Title: prm-3 Protein arginine methyltransferase RmtB in Neurospora crassa

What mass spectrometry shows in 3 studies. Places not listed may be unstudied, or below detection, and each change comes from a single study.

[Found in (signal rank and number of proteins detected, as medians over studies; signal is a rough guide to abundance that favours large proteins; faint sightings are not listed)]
- cultured cells [#950 of 3200 (2 studies, 630 to 1300)]
- mycelium [#1300 of 3600 (1 study)]
- conidia [#1400 of 3600 (1 study)]